# Dalrd3 DALR anticodon-binding domain-containing protein 3, Mus musculus

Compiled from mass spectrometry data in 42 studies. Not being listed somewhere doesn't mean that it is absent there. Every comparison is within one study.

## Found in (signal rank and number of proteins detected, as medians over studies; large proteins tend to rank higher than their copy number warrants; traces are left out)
B cells	no. 2900 of 7500 (1 study)
small intestine	no. 2900 of 6900 (1 study)
Th2 cells	no. 3600 of 7100 (1 study)
mini-oocytes	no. 3600 of 6000 (1 study)
muscle stem cells	no. 4000 of 6900 (1 study)
primary neurons	no. 4800 of 9200 (1 study)
liver	no. 4400 of 7300 (10 studies, middle half 3700 to 4900)
BV-2 cells	no. 4600 of 8100 (1 study)
lymph node T cells	no. 4300 of 7000 (1 study)
blood progenitor cells	no. 4800 of 8300 (1 study)
CD4+ T cells	no. 4700 of 7600 (2 studies, 4200 to 5100)
brain	no. 5000 of 8300 (2 studies, 3800 to 6100)
activated B cells	no. 4800 of 7800 (2 studies, 4800 to 4900)
CD8+ T cells	no. 4600 of 7100 (3 studies, 4300 to 4700)
embryonic stem cells	no. 4700 of 7200 (2 studies, 4600 to 4800)
T cells	no. 5100 of 7400 (1 study)
testis	no. 5500 of 8400 (1 study)
embryonic fibroblasts	no. 5800 of 9000 (1 study)
IMG microglial cells	no. 5600 of 8300 (1 study)
spinal cord macrophages	no. 5600 of 8400 (1 study)
kidney	no. 6500 of 11000 (1 study)

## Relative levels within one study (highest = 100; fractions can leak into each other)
fractions of neural stem cells: cytosol 100, whole 52, nucleus 8

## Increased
anti-CD40 + IL-4 (40 h) vs naive — B cells purified from lymph nodes of adult C57BL/6 mice — 2-fold (n=3)
anti-IgM (40 h) vs naive — B cells purified from lymph nodes of adult C57BL/6 mice — 1.9-fold (n=3)
anti-IgM + anti-CD40 (40 h) vs naive — B cells purified from lymph nodes of adult C57BL/6 mice — 2.2-fold (n=3)
anti-IgM + anti-CD40 + IL-4 (40 h) vs naive — B cells purified from lymph nodes of adult C57BL/6 mice — 2.6-fold (n=3)
anti-IgM + IL-4 (40 h) vs naive — B cells purified from lymph nodes of adult C57BL/6 mice — 2.2-fold (n=3)
FOXK1 overexpression vs empty vector, non-stimulated — primary CD4+ T cells from mice transduced with a Foxk1 vector vs primary CD4+ T cells from mice transduced with an empty vector — 1.5-fold (n=4)
CD3/CD28 stimulation for 48 h vs not stimulated, Foxk1 knockout — CD8+ T cells from wild-type mice — 2.6-fold (n=4)
day 3 vs day 0 of reprogramming, wild-type — mouse embryonic fibroblasts and early iPSC colonies during reprogramming with Yamanaka factors — 2.1-fold (n=3)
Psmb7 knockout vs ROSA control knockout, both stimulated with LPS — RAW264.7-Dox-Cas9 mouse macrophage cells with Cas9 induced by doxycycline — 1.7-fold (n=3)
round spermatids vs late diplotene spermatocytes — sorted male germ cells from mouse testis — 1.7-fold (n=3)

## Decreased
Acly shRNA knockdown vs control — mouse C3H10T1/2 cells — 1.8-fold (n=3)
CYLD-deficient vs wild-type, day 3 of reprogramming — mouse embryonic fibroblasts and early iPSC colonies during reprogramming with Yamanaka factors — 1.7-fold (n=3)
72 h vs 0 h — mouse embryonic stem cell-derived gastruloids — 1.8-fold (n=3)
48 h vs 0 h — mouse embryonic stem cell-derived gastruloids — 1.5-fold (n=3)
120 h vs 0 h — mouse embryonic stem cell-derived gastruloids — 1.7-fold (n=3)
6-AN/Cys@ZIF-8 (24 h) vs untreated — mouse Hepa1-6 hepatoma cells — 1.7-fold (n=4)
zygotene vs leptotene spermatocytes — sorted male germ cells from mouse testis — quantified only in Leptotene (n=3)

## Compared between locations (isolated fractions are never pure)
nucleus vs cytosol — mouse neural stem cells — 13-fold lower (n=4)